## Homo sapiens 2-oxoisovalerate dehydrogenase subunit alpha, mitochondrial (BCKDHA) (entries 1 to 251 of 755)

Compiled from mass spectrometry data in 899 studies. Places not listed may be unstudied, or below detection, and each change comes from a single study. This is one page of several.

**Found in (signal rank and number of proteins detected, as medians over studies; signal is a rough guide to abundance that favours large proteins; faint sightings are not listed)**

• trigeminal ganglion — rank 180 of 2300 (1 study)
• kidney tubules — rank 360 of 5000 (1 study)
• kidney tubulointerstitium — rank 540 of 6800 (1 study)
• heart left ventricle — rank 450 of 3100 (5 studies, 280 to 1200)
• Merkel cell carcinoma xenograft tumor (Homo sapiens with Mus musculus) — rank 880 of 11000 (1 study)
• right atrium — rank 650 of 5200 (2 studies, 570 to 730)
• left ventricle — rank 640 of 5000 (5 studies, 360 to 920)
• retinal pigment epithelium — rank 770 of 7100 (1 study)
• skin tumor — rank 750 of 6500 (1 study)
• myocardium — rank 540 of 2800 (1 study)
• metastatic pancreatic ductal adenocarcinoma tumor — rank 860 of 7000 (1 study)
• KM12C cells — rank 870 of 6800 (1 study)
• kidney cortex — rank 730 of 4600 (2 studies, 700 to 760)
• hepatocytes — rank 640 of 3500 (7 studies, 470 to 730)
• interventricular septum — rank 810 of 5400 (1 study)
• primary hepatocytes — rank 780 of 4900 (3 studies, 570 to 860)
• left atrium — rank 850 of 5300 (1 study)
• kidney — rank 660 of 3100 (8 studies, middle half 610 to 810)
• thyroid — rank 560 of 2200 (1 study)
• left ventricle myocardium — rank 640 of 2700 (2 studies, 450 to 820)
• CaOV3 cells — rank 870 of 5000 (1 study)
• KURAMOCHI cells — rank 880 of 5100 (1 study)
• intestine — rank 630 of 2600 (1 study)
• liver spheroids — rank 760 of 3700 (2 studies, 540 to 980)
• NCI-H660 cells — rank 1200 of 9500 (1 study)
• liver — rank 850 of 4700 (21 studies, middle half 660 to 940)
• iPSC-derived retinal pigment epithelium — rank 1100 of 7600 (1 study)
• jejunal enteroids — rank 1000 of 6700 (1 study)
• KMS-34 cells — rank 880 of 4700 (1 study)
• medulloblastoma tumor — rank 1200 of 8300 (1 study)
• valve interstitial cells — rank 1100 of 7600 (1 study)
• bone marrow plasma cells — rank 960 of 4900 (2 studies, 690 to 1200)
• LS180 cells — rank 1400 of 11000 (1 study)
• hepatocyte spheroids — rank 790 of 3200 (3 studies, 450 to 840)
• KM12SM cells — rank 1200 of 6700 (1 study)
• adipocytes — rank 870 of 3700 (2 studies, 790 to 950)
• KM12L4a cells — rank 1100 of 5600 (1 study)
• medulloblastoma — rank 1300 of 7700 (2 studies, 1200 to 1400)
• heart — rank 790 of 2800 (5 studies, 620 to 920)
• HepaRG cells — rank 720 of 2200 (3 studies, 570 to 1000)
• MD55A3 cells — rank 1300 of 7700 (1 study)
• transplanted colon organoids — rank 1100 of 4700 (1 study)
• honeycomb cyst airway — rank 930 of 3500 (1 study)
• colon goblet cells — rank 1300 of 6800 (1 study)
• motor cortex — rank 880 of 3000 (1 study)
• induced hepatocytes — rank 1200 of 5900 (1 study)
• iPSC-derived cardiomyocytes — rank 1100 of 4600 (6 studies, 880 to 2600)
• iPSC-derived endothelial cells — rank 1300 of 6700 (1 study)
• right atrial appendage — rank 1000 of 3900 (1 study)
• acute myeloid leukemia cells — rank 1100 of 4300 (1 study)
• pancreas — rank 1100 of 4500 (5 studies, 870 to 1600)
• bile duct — rank 1100 of 4600 (1 study)
• MDA-MB-468 cells — rank 1400 of 7400 (2 studies, 1300 to 1500)
• anterior lens capsule — rank 1200 of 5500 (1 study)
• pancreatic cancer cells — rank 1300 of 6300 (3 studies, 930 to 2800)
• right ventricle myocardium — rank 870 of 2600 (1 study)
• thoracic aorta — rank 1400 of 6800 (1 study)
• craniopharyngioma — rank 1000 of 3600 (1 study)
• WaGa cells (Homo sapiens with Merkel cell polyomavirus) — rank 1100 of 4200 (1 study)
• iPSC-derived cardiac cells — rank 1400 of 6800 (1 study)
• small airway — rank 910 of 2600 (1 study)
• LGG275 astrocytoma cells — rank 1300 of 5300 (1 study)
• mobilized peripheral blood CD34+ cells — rank 1600 of 8300 (1 study)
• glioblastoma primary cells — rank 1000 of 3200 (1 study)
• astrocytes (Homo sapiens with Human immunodeficiency virus 1 with Severe acute respiratory syndrome coronavirus 2) — rank 1400 of 5600 (1 study)
• CD8+ T cell clones — rank 970 of 2800 (1 study)
• cultured adipocytes — rank 1400 of 6000 (1 study)
• JJN-3 cells — rank 1700 of 8400 (1 study)
• premotor cortex — rank 1100 of 3700 (1 study)
• entorhinal cortex — rank 1300 of 4800 (1 study)
• exocrine pancreas — rank 1400 of 5800 (2 studies, 1100 to 1700)
• A2780 cells — rank 1500 of 6100 (4 studies, 890 to 3600)
• soleus muscle — rank 1300 of 4700 (2 studies, 930 to 1600)
• patient-derived tumoroids — rank 1500 of 6600 (1 study)
• midbrain organoids — rank 1500 of 6300 (1 study)
• KCNR cells — rank 1800 of 8700 (1 study)
• LNCaP cells — rank 1500 of 6000 (7 studies, 1300 to 3800)
• urothelial tumoroids — rank 1200 of 3800 (1 study)
• D283 Med cells — rank 1900 of 9600 (1 study)
• NBL-S cells — rank 1200 of 3900 (1 study)
• CA1 region of hippocampus — rank 1400 of 5300 (1 study)
• choroid plexus organoids — rank 1600 of 6300 (1 study)
• Purkinje cells — rank 1200 of 3400 (1 study)
• adrenal gland — rank 1600 of 6300 (3 studies, 1200 to 1700)
• LX-2 cells — rank 1700 of 7300 (2 studies, 1600 to 1900)
• leukemic stem/progenitor cells — rank 1800 of 7800 (1 study)
• cardiac microtissue — rank 1200 of 3300 (1 study)
• peripheral blood leukocytes — rank 1300 of 4100 (1 study)
• cerebral cortex — rank 1500 of 5500 (4 studies, 910 to 2200)
• hippocampus — rank 1300 of 4100 (4 studies, 1100 to 2200)
• astrocytes (Homo sapiens with Severe acute respiratory syndrome coronavirus 2) — rank 1500 of 5600 (1 study)
• intestinal organoid monolayers (Homo sapiens with microbial community) — rank 1600 of 6300 (1 study)
• MM.1S cells — rank 1500 of 5600 (8 studies, middle half 1200 to 1800)
• RC-K8 cells — rank 1800 of 7800 (1 study)
• astrocytes — rank 1500 of 5600 (1 study)
• LP-1 cells — rank 1900 of 8100 (1 study)
• MCF10A cells — rank 1600 of 6300 (7 studies, 710 to 3400)
• VCaP cells — rank 1600 of 6300 (2 studies, 1300 to 2000)
• thyroid gland — rank 1300 of 4100 (2 studies, 1000 to 1700)
• NCI-H929 cells — rank 1900 of 8500 (1 study)
• AML cells — rank 1600 of 6000 (3 studies, 1500 to 1800)
• lung — rank 1600 of 5300 (4 studies, 1500 to 2000)
• perirhinal cortex — rank 1500 of 4900 (1 study)
• cardiac organoids — rank 1600 of 5200 (2 studies, 1500 to 1600)
• tubulointerstitium — rank 770 of 1300 (1 study)
• N/TERT-1 keratinocytes — rank 1800 of 6900 (1 study)
• iris — rank 1100 of 2800 (1 study)
• OPM-2 cells — rank 2000 of 8100 (1 study)
• Flp-In T-REx 293 cells — rank 2000 of 8300 (1 study)
• Caco-2 cells — rank 1600 of 5200 (5 studies, 1500 to 3200)
• articular chondrocytes — rank 1900 of 7200 (1 study)
• SaOS-2 cells — rank 1600 of 5400 (2 studies, 1300 to 1900)
• bronchoalveolar lavage fluid — rank 1500 of 4600 (1 study)
• OVSAHO cells — rank 1600 of 5000 (1 study)
• diffuse intrinsic pontine glioma cells — rank 1300 of 3300 (1 study)
• placental villi (Homo sapiens with Zika virus) — rank 1300 of 3200 (1 study)
• placental villi — rank 1300 of 3200 (1 study)
• memory T cells — rank 1700 of 5500 (1 study)
• HT-29 cells — rank 1900 of 7100 (6 studies, 1100 to 5000)
• colon organoids — rank 1700 of 5400 (2 studies, 1200 to 2100)
• pancreatic islets — rank 1600 of 5200 (2 studies, 1300 to 2000)
• glioblastoma cells — rank 1900 of 7200 (3 studies, 1700 to 3100)
• PeTa cells — rank 1400 of 3700 (1 study)
• glioblastoma tumor — rank 1300 of 3100 (1 study)
• bladder cancer cell lines — rank 1600 of 4900 (1 study)
• pancreatic neuroendocrine neoplasm — rank 1900 of 7000 (1 study)
• skeletal muscle fibers — rank 1100 of 2300 (4 studies, 910 to 1300)
• NIH:OVCAR-3 cells — rank 1600 of 4900 (1 study)
• liver metastasis — rank 1900 of 7000 (1 study)
• breast — rank 1800 of 5900 (3 studies, 1400 to 2000)
• HEK293 Flp-In cells — rank 2100 of 8400 (1 study)
• KM12 cells — rank 1700 of 5500 (2 studies, 1100 to 2300)
• BE(2)-C cells — rank 1700 of 5400 (2 studies, 1300 to 2200)
• iPSC-derived cardioids — rank 1600 of 4600 (1 study)
• endometrium — rank 1500 of 4000 (1 study)
• pancreatic stroma — rank 1100 of 2000 (1 study)
• naive T cells — rank 1700 of 5400 (1 study)
• differentiated neural progenitor cells — rank 1800 of 5900 (1 study)
• HSMM-C3 cells — rank 1500 of 4100 (1 study)
• MOLM-13 cells — rank 1800 of 5800 (3 studies, 1500 to 3300)
• colon — rank 1600 of 4400 (5 studies, 1400 to 2300)
• granulosa cells — rank 1500 of 4000 (4 studies, 850 to 3300)
• GP2d cells — rank 1900 of 6200 (1 study)
• visceral adipose tissue — rank 1100 of 2000 (2 studies, 910 to 1200)
• stem cell-derived cerebral organoids — rank 1800 of 5600 (1 study)
• cerebellum — rank 1500 of 3700 (5 studies, 1100 to 1700)
• THP-1 cells (Homo sapiens with Semliki Forest virus) — rank 1700 of 4900 (1 study)
• Mast97 cells — rank 2200 of 8700 (1 study)
• HEK293T cells (Homo sapiens with Severe acute respiratory syndrome coronavirus 2) — rank 1700 of 5200 (1 study)
• temporal cortex — rank 1700 of 4800 (2 studies, 1300 to 2100)
• iPSC-derived astrocytes — rank 2000 of 6800 (4 studies, 1500 to 2400)
• epithelium overlying fibroblastic foci — rank 1200 of 2500 (1 study)
• MV4-11 cells — rank 2000 of 6700 (5 studies, 1800 to 3200)
• stem cell-derived islets — rank 1700 of 4700 (1 study)
• frontal cortex — rank 1500 of 3900 (4 studies, 1300 to 2400)
• HMy2.C1R cells — rank 2200 of 7700 (1 study)
• stem cell-derived cardiomyocyte aggregates — rank 1600 of 4000 (1 study)
• BT-20 cells — rank 1600 of 4000 (1 study)
• U251 cells — rank 2000 of 6600 (2 studies, 2000 to 2100)
• urothelial tumor cells — rank 1500 of 3700 (1 study)
• ovarian tumor — rank 2100 of 7300 (3 studies, 2100 to 2900)
• RH36 cells — rank 1600 of 4300 (1 study)
• IGROV1 cells — rank 1800 of 5200 (1 study)
• prostate tumor orthograft (Homo sapiens with Mus musculus) — rank 1400 of 3000 (1 study)
• SK-N-SH cells — rank 1400 of 3300 (1 study)
• HBLAK cells — rank 1200 of 2400 (1 study)
• MEG-01 cells — rank 2100 of 7300 (2 studies, 2100 to 2200)
• SET-2 cells — rank 1900 of 5900 (1 study)
• mural thrombus — rank 1100 of 1700 (1 study)
• left atrial appendage — rank 1200 of 2200 (1 study)
• T47D cells — rank 1800 of 4800 (5 studies, 1100 to 3300)
• iPSC-derived podocytes — rank 1500 of 3400 (1 study)
• Calu-3 cells — rank 2200 of 7400 (2 studies, 1900 to 2500)
• olfactory bulb — rank 1400 of 3000 (2 studies)
• urothelial cells (Homo sapiens with BK polyomavirus) — rank 2200 of 7500 (1 study)
• brown adipocytes — rank 1400 of 3100 (1 study)
• OV231 cells — rank 2200 of 7200 (1 study)
• ML-2 cells — rank 2000 of 5800 (1 study)
• cultured cancer cells — rank 2300 of 8300 (1 study)
• NLF cells — rank 1500 of 3600 (1 study)
• neuroepithelial stem cells — rank 1500 of 3200 (1 study)
• synovial fibroblasts — rank 2000 of 6000 (1 study)
• Ramos cells — rank 1900 of 5500 (4 studies, 860 to 2300)
• paraganglioma — rank 1500 of 3500 (1 study)
• CD4+CCR6+ T cells — rank 1800 of 5000 (1 study)
• pancreatic cancer cell lines — rank 1500 of 3500 (1 study)
• NCI-H292 cells — rank 2000 of 6000 (1 study)
• SW1463 cells — rank 2400 of 8600 (1 study)
• brain — rank 1800 of 4700 (5 studies, 1100 to 2200)
• MIA PaCa-2 cells — rank 2000 of 6100 (8 studies, middle half 1900 to 2400)
• jejunal mucosa — rank 2100 of 6400 (1 study)
• SK-MEL-28 cells — rank 2700 of 11000 (1 study)
• 1411H cells — rank 1200 of 2100 (1 study)
• PSN1 cells — rank 2500 of 8900 (1 study)
• MDA-MB-415 cells — rank 1700 of 4000 (1 study)
• Kasumi-1 cells — rank 1900 of 5200 (2 studies, 1800 to 2100)
• OCI-Ly1 cells — rank 2400 of 7900 (1 study)
• LS174T cells — rank 1800 of 4700 (2 studies, 1000 to 2600)
• cholangiocytes — rank 2300 of 7500 (1 study)
• SK-N-SH cells (Homo sapiens with Severe acute respiratory syndrome coronavirus 2) — rank 1800 of 4600 (1 study)
• esophageal epithelium — rank 1300 of 2500 (1 study)
• prostate cancer organoids — rank 2200 of 7100 (1 study)
• 293T cells — rank 2300 of 7600 (1 study)
• jejunal enterocytes — rank 2100 of 6200 (1 study)
• peripheral blood AML blasts — rank 2000 of 5500 (1 study)
• pheochromocytoma cells — rank 1600 of 3600 (1 study)
• A549 cells (Homo sapiens with Influenza A virus) — rank 2500 of 8600 (3 studies, 2500 to 3700)
• SW620 cells — rank 2200 of 6700 (4 studies, 1400 to 3300)
• AMO-1 cells — rank 1700 of 3900 (2 studies, 1300 to 2100)
• peripheral blood mononuclear cells — rank 2100 of 5900 (5 studies, 950 to 3200)
• CD34+ bone marrow cells — rank 1700 of 4100 (1 study)
• 293T cells (Homo sapiens with Severe acute respiratory syndrome coronavirus 2) — rank 2300 of 7600 (1 study)
• urothelial cells — rank 2300 of 7500 (1 study)
• breast tumor — rank 1700 of 4100 (5 studies, 440 to 2100)
• cortical organoids — rank 1900 of 4900 (4 studies, 1600 to 1900)
• MAST109 cells — rank 2500 of 8700 (1 study)
• PEO1 cells — rank 2200 of 6300 (1 study)
• SW48 cells — rank 1600 of 3400 (1 study)
• colorectal adenoma — rank 2000 of 5200 (2 studies, 1200 to 2800)
• kidney organoids — rank 1800 of 4200 (1 study)
• OCI-AML2 cells — rank 2000 of 5200 (2 studies, 1500 to 2500)
• Ishikawa cells — rank 2000 of 5400 (2 studies, 1400 to 2600)
• chronic lymphocytic leukemia cells — rank 1700 of 3800 (3 studies, 530 to 1800)
• KYSE-270 cells — rank 2500 of 8300 (1 study)
• colorectal tumor — rank 2100 of 6100 (3 studies, 1700 to 2900)
• SW480 cells — rank 2400 of 7400 (6 studies, 1700 to 3700)
• pancreatic duct-like organoids — rank 2000 of 5200 (2 studies, 1400 to 2600)
• ovarian carcinoma — rank 1800 of 4400 (1 study)
• COR-L24 cells — rank 2500 of 8500 (1 study)
• H1299 cells — rank 2400 of 7300 (3 studies, 1200 to 2700)
• SK-N-SH cells (Homo sapiens with West Nile virus) — rank 1600 of 3200 (1 study)
• skull — rank 1800 of 4200 (2 studies, 1700 to 1900)
• type 1 skeletal muscle fibers — rank 1200 of 1900 (1 study)
• esophagus — rank 2100 of 5800 (3 studies, 1500 to 2300)
• intrahepatic cholangiocarcinoma cell lines — rank 1400 of 2700 (1 study)
• SW1710 cells — rank 1400 of 2500 (1 study)
• Huh7 cells — rank 2400 of 7500 (8 studies, middle half 2300 to 2600)
• lentoid bodies — rank 2600 of 8700 (1 study)
• HEK293 cells — rank 2400 of 6900 (35 studies, middle half 1900 to 2900)
• TT cells — rank 2500 of 8100 (1 study)
• white matter — rank 1700 of 3600 (1 study)
• substantia nigra — rank 2000 of 5000 (2 studies, 1900 to 2100)
• ME-1 cells — rank 2200 of 5800 (1 study)
• cancer cell lines — rank 2400 of 6900 (2 studies, 2000 to 2700)
• CD4+ T cells — rank 2500 of 7700 (3 studies, 1800 to 2500)
• neurons — rank 2200 of 5800 (1 study)
• iPSC-derived myoblasts — rank 2200 of 5700 (1 study)
• B cells — rank 1900 of 4400 (2 studies, 1400 to 2400)
• SK-N-BE(2) cells — rank 2300 of 6600 (2 studies, 2200 to 2500)
• KG-1a cells — rank 2200 of 6000 (1 study)
• iPSC-derived dopaminergic neurons — rank 2700 of 8800 (1 study)